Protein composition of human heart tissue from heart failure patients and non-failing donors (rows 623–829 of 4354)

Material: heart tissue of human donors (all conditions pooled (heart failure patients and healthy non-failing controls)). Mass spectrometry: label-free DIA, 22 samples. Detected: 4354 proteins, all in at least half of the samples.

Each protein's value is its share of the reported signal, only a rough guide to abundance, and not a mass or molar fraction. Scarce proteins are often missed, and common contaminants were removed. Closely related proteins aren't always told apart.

gene name	description	amount (%)	detected in
H2AC4/H2AC25	Histone H2A type 1-B/E	0.013	22/22
FN3K	Fructosamine-3-kinase	0.013	22/22
C9	Complement component C9	0.013	22/22
PSMB6	Proteasome subunit beta type-6	0.013	22/22
PCYOX1	Prenylcysteine oxidase 1	0.013	22/22
DBI	Acyl-CoA-binding protein	0.013	22/22
RPS14	Small ribosomal subunit protein uS11	0.013	22/22
TTR	Transthyretin	0.013	22/22
FLNA	Filamin-A	0.013	22/22
RPL23	Large ribosomal subunit protein uL14	0.013	22/22
PPP1CB	Serine/threonine-protein phosphatase PP1-beta catalytic subunit	0.013	22/22
RPS7	Small ribosomal subunit protein eS7	0.013	22/22
UNC45B	Protein unc-45 homolog B	0.013	22/22
PRELP	Prolargin	0.013	22/22
RPL11	Large ribosomal subunit protein uL5	0.013	22/22
RPL3L	Ribosomal protein uL3-like	0.013	22/22
ALDH1A2	Retinal dehydrogenase 2	0.013	22/22
EMILIN3	EMILIN-3	0.013	22/22
CPT2	Carnitine O-palmitoyltransferase 2, mitochondrial	0.013	22/22
TGFBI	Transforming growth factor-beta-induced protein ig-h3	0.013	22/22
COX7C	Cytochrome c oxidase subunit 7C, mitochondrial	0.013	22/22
HIGD1A	HIG1 domain family member 1A, mitochondrial	0.013	22/22
RPSA	Small ribosomal subunit protein uS2	0.013	22/22
DNAJA3	DnaJ homolog subfamily A member 3, mitochondrial	0.013	22/22
RPL35A	Large ribosomal subunit protein eL33	0.013	22/22
ADH1B	All-trans-retinol dehydrogenase [NAD(+)] ADH1B	0.012	22/22
RPS26	Small ribosomal subunit protein eS26	0.012	22/22
PSMA2	Proteasome subunit alpha type-2	0.012	22/22
ANXA7	Annexin A7	0.012	22/22
AHNAK	Neuroblast differentiation-associated protein AHNAK	0.012	22/22
SAR1A	Small COPII coat GTPase SAR1A	0.012	22/22
NAXE	NAD(P)H-hydrate epimerase	0.012	22/22
TLN1	Talin-1	0.012	22/22
THBS4	Thrombospondin-4	0.012	22/22
NPEPPS	Puromycin-sensitive aminopeptidase	0.012	22/22
CMA1	Chymase	0.012	22/22
PSME1	Proteasome activator complex subunit 1	0.012	22/22
CCT8	T-complex protein 1 subunit theta	0.012	22/22
GCDH	Glutaryl-CoA dehydrogenase, mitochondrial	0.012	22/22
TXNRD2	Thioredoxin reductase 2, mitochondrial	0.012	22/22
NUTF2	Nuclear transport factor 2	0.012	22/22
TMEM65	Transmembrane protein 65	0.012	22/22
BGN	Biglycan	0.012	22/22
HNRNPA3	Heterogeneous nuclear ribonucleoprotein A3	0.012	22/22
RPS19	Small ribosomal subunit protein eS19	0.012	22/22
APOBEC2	C->U-editing enzyme APOBEC-2	0.012	22/22
MT-CYB	Cytochrome b	0.012	22/22
RPL13A	Large ribosomal subunit protein uL13	0.012	22/22
DAG1	Dystroglycan 1	0.012	22/22
HIBCH	3-hydroxyisobutyryl-CoA hydrolase, mitochondrial	0.012	22/22
NACA	Nascent polypeptide-associated complex subunit alpha, muscle-specific form	0.012	22/22
NLRP13	NACHT, LRR and PYD domains-containing protein 13	0.012	22/22
HSD17B8	(3R)-3-hydroxyacyl-CoA dehydrogenase	0.012	22/22
GJA1	Gap junction alpha-1 protein	0.012	22/22
POSTN	Periostin	0.012	22/22
RAB5A	Ras-related protein Rab-5A	0.012	22/22
MYH11	Myosin-11	0.012	22/22
OCIAD1	OCIA domain-containing protein 1	0.012	22/22
A2M	Alpha-2-macroglobulin	0.012	22/22
TXNRD1	Thioredoxin reductase 1, cytoplasmic	0.012	22/22
TALDO1	Transaldolase	0.012	22/22
RPL38	Large ribosomal subunit protein eL38	0.011	22/22
CA4	Carbonic anhydrase 4	0.011	22/22
TXNDC17	Thioredoxin domain-containing protein 17	0.011	22/22
EEF1D	Elongation factor 1-delta	0.011	22/22
TMEM205	Transmembrane protein 205	0.011	22/22
LMNB2	Lamin-B2	0.011	22/22
RAB18	Ras-related protein Rab-18	0.011	22/22
AAMDC	Mth938 domain-containing protein	0.011	22/22
RPS6	Small ribosomal subunit protein eS6	0.011	22/22
ME2	NAD-dependent malic enzyme, mitochondrial	0.011	22/22
RPL23A	Large ribosomal subunit protein uL23	0.011	22/22
RNH1	Ribonuclease inhibitor	0.011	22/22
PLGRKT	Plasminogen receptor (KT)	0.011	22/22
AHCY	Adenosylhomocysteinase	0.011	22/22
HNRNPK	Heterogeneous nuclear ribonucleoprotein K	0.011	22/22
MTARC2	Mitochondrial amidoxime reducing component 2	0.011	22/22
UTP3	Something about silencing protein 10	0.011	22/22
TAGLN2	Transgelin-2	0.011	22/22
MLYCD	Malonyl-CoA decarboxylase, mitochondrial	0.011	22/22
PNPT1	Polyribonucleotide nucleotidyltransferase 1, mitochondrial	0.011	22/22
ARPC4	Actin-related protein 2/3 complex subunit 4	0.011	22/22
TRAP1	Heat shock protein 75 kDa, mitochondrial	0.011	22/22
PSMA3	Proteasome subunit alpha type-3	0.011	22/22
ATP1A2	Sodium/potassium-transporting ATPase subunit alpha-2	0.011	22/22
MYL9	Myosin regulatory light polypeptide 9	0.011	22/22
RPL35	Large ribosomal subunit protein uL29	0.011	22/22
VCAN	Versican core protein	0.011	22/22
FTL	Ferritin light chain	0.011	22/22
RPN1	Dolichyl-diphosphooligosaccharide--protein glycosyltransferase subunit 1	0.011	22/22
TMEM14C	Transmembrane protein 14C	0.011	22/22
RPL29	Large ribosomal subunit protein eL29	0.011	22/22
DGLUCY	D-glutamate cyclase, mitochondrial	0.011	21/22
PALM	Paralemmin-1	0.011	22/22
UBE2L3	Ubiquitin-conjugating enzyme E2 L3	0.011	22/22
ADIPOQ	Adiponectin	0.011	22/22
NDUFA3	NADH dehydrogenase [ubiquinone] 1 alpha subcomplex subunit 3	0.011	22/22
HLA-A	HLA class I histocompatibility antigen, A alpha chain	0.011	22/22
CAPN1	Calpain-1 catalytic subunit	0.011	22/22
GSTK1	Glutathione S-transferase kappa 1	0.011	22/22
TXN	Thioredoxin	0.011	22/22
CMC1	COX assembly mitochondrial protein homolog	0.01	22/22
COL8A1	Collagen alpha-1(VIII) chain	0.01	22/22
F9	Coagulation factor IX	0.01	22/22
CAMK2B	Calcium/calmodulin-dependent protein kinase type II subunit beta	0.01	22/22
DYSF	Dysferlin	0.01	22/22
GSR	Glutathione reductase, mitochondrial	0.01	22/22
AKR7A2	Aflatoxin B1 aldehyde reductase member 2	0.01	22/22
TNS1	Tensin-1	0.01	22/22
HNRNPH1	Heterogeneous nuclear ribonucleoprotein H	0.01	22/22
ACTBL2	Beta-actin-like protein 2	0.01	22/22
UBE2N	Ubiquitin-conjugating enzyme E2 N	0.01	22/22
ADSS1	Adenylosuccinate synthetase isozyme 1	0.01	22/22
MT-ND2	NADH-ubiquinone oxidoreductase chain 2	0.01	22/22
SIAE	Sialate O-acetylesterase	0.01	22/22
MGST2	Microsomal glutathione S-transferase 2	0.01	22/22
CPA3	Mast cell carboxypeptidase A	0.01	22/22
MYPN	Myopalladin	0.01	22/22
ULK3	Serine/threonine-protein kinase ULK3	0.01	22/22
NIPSNAP1	Protein NipSnap homolog 1	0.01	22/22
CBR4	3-oxoacyl-[acyl-carrier-protein] reductase	0.01	22/22
MTX2	Metaxin-2	0.01	22/22
PPP1CC	Serine/threonine-protein phosphatase PP1-gamma catalytic subunit	0.01	22/22
DSG2	Desmoglein-2	0.01	22/22
PPP2R1A	Serine/threonine-protein phosphatase 2A 65 kDa regulatory subunit A alpha isoform	0.01	22/22
SERPINB1	Leukocyte elastase inhibitor	0.01	22/22
CNDP2	Cytosolic non-specific dipeptidase	0.01	22/22
ORM2	Alpha-1-acid glycoprotein 2	0.01	22/22
RPL21	Large ribosomal subunit protein eL21	0.01	22/22
COQ10A	Coenzyme Q-binding protein COQ10 homolog A, mitochondrial	0.01	22/22
SYNCRIP	Heterogeneous nuclear ribonucleoprotein Q	0.0099	22/22
DNM1L	Dynamin-1-like protein	0.0099	22/22
IGKV3-20	Immunoglobulin kappa variable 3-20	0.0098	22/22
ERP44	Endoplasmic reticulum resident protein 44	0.0098	22/22
SNRPB/SNRPN	Small nuclear ribonucleoprotein-associated proteins B and B'	0.0098	22/22
RPLP0	Large ribosomal subunit protein uL10	0.0098	22/22
LGALS3BP	Galectin-3-binding protein	0.0098	22/22
COQ7	NADPH-dependent 3-demethoxyubiquinone 3-hydroxylase, mitochondrial	0.0098	22/22
SSPN	Sarcospan	0.0098	22/22
GSTM1	Glutathione S-transferase Mu 1	0.0097	22/22
PCBP2	Poly(rC)-binding protein 2	0.0097	22/22
CALD1	Caldesmon	0.0096	22/22
RPL39/RPL39P5	Large ribosomal subunit protein eL39	0.0096	22/22
SBDS	Ribosome maturation protein SBDS	0.0096	22/22
PSMC1	26S proteasome regulatory subunit 4	0.0096	22/22
MYO1C	Unconventional myosin-Ic	0.0095	22/22
TPM4	Tropomyosin alpha-4 chain	0.0095	22/22
CCT4	T-complex protein 1 subunit delta	0.0095	22/22
F13A1	Coagulation factor XIII A chain	0.0094	22/22
HMGA1	High mobility group protein HMG-I/HMG-Y	0.0094	22/22
NCEH1	Neutral cholesterol ester hydrolase 1	0.0093	22/22
CBR1	Carbonyl reductase [NADPH] 1	0.0093	22/22
NAMPT	Nicotinamide phosphoribosyltransferase	0.0093	22/22
SRSF3	Serine/arginine-rich splicing factor 3	0.0093	22/22
GPT	Alanine aminotransferase 1	0.0093	22/22
LMOD2	Leiomodin-2	0.0092	22/22
HNRNPU	Heterogeneous nuclear ribonucleoprotein U	0.0092	22/22
HSPB8	Heat shock protein beta-8	0.0092	22/22
H2AZ1/H2AZ2	Histone H2A.Z	0.0092	22/22
CA2	Carbonic anhydrase 2	0.0092	22/22
BCAP31	B-cell receptor-associated protein 31	0.0092	22/22
C1QBP	Complement component 1 Q subcomponent-binding protein, mitochondrial	0.0091	22/22
CP	Ceruloplasmin	0.0091	22/22
CAVIN4	Caveolae-associated protein 4	0.0091	22/22
ROMO1	Reactive oxygen species modulator 1	0.0091	22/22
S100A4	Protein S100-A4	0.0091	22/22
RPL32	Large ribosomal subunit protein eL32	0.009	22/22
FKBP2	Peptidyl-prolyl cis-trans isomerase FKBP2	0.009	22/22
MTHFD1	C-1-tetrahydrofolate synthase, cytoplasmic	0.009	22/22
WARS1	Tryptophan--tRNA ligase, cytoplasmic	0.009	22/22
FERMT2	Fermitin family homolog 2	0.009	22/22
ALAD	Delta-aminolevulinic acid dehydratase	0.0089	22/22
CFH	Complement factor H	0.0089	22/22
LMAN1	Protein ERGIC-53	0.0089	22/22
DHRS4	Dehydrogenase/reductase SDR family member 4	0.0089	22/22
MRPS34	Small ribosomal subunit protein mS34	0.0089	22/22
ERP29	Endoplasmic reticulum resident protein 29	0.0089	22/22
CD151	CD151 antigen	0.0089	22/22
UBA1	Ubiquitin-like modifier-activating enzyme 1	0.0089	22/22
APOD	Apolipoprotein D	0.0089	22/22
HSD17B12	Very-long-chain 3-oxoacyl-CoA reductase	0.0089	22/22
SNX3	Sorting nexin-3	0.0088	22/22
MSRB2	Methionine-R-sulfoxide reductase B2, mitochondrial	0.0088	22/22
SDHD	Succinate dehydrogenase [ubiquinone] cytochrome b small subunit, mitochondrial	0.0088	22/22
NDRG2	Protein NDRG2	0.0088	22/22
DDB1	DNA damage-binding protein 1	0.0087	22/22
LYZ	Lysozyme C	0.0087	22/22
CISD3	CDGSH iron-sulfur domain-containing protein 3, mitochondrial	0.0087	22/22
RPL17	Large ribosomal subunit protein uL22	0.0087	22/22
SEPTIN7	Septin-7	0.0087	22/22
PFN2	Profilin-2	0.0087	22/22
CFB	Complement factor B	0.0087	22/22
RPL19	Large ribosomal subunit protein eL19	0.0087	22/22
COX20	Cytochrome c oxidase assembly protein COX20, mitochondrial	0.0087	22/22
RPS5	Small ribosomal subunit protein uS7	0.0087	22/22
RPS28	Small ribosomal subunit protein eS28	0.0086	22/22
TCP1	T-complex protein 1 subunit alpha	0.0086	22/22
LYPLA1	Acyl-protein thioesterase 1	0.0086	22/22
CDC42	Cell division control protein 42 homolog	0.0086	22/22
RTN3	Reticulon-3	0.0086	22/22
TUBB6	Tubulin beta-6 chain	0.0086	22/22
RPL15	Large ribosomal subunit protein eL15	0.0086	22/22
MFGE8	Lactadherin	0.0086	22/22
IGKV3D-11/IGKV3-11	Immunoglobulin kappa variable 3D-11	0.0086	22/22
GNB1	Guanine nucleotide-binding protein G(I)/G(S)/G(T) subunit beta-1	0.0086	22/22
TKT	Transketolase	0.0086	22/22
MYL12B/MYL12A	Myosin regulatory light chain 12B	0.0085	22/22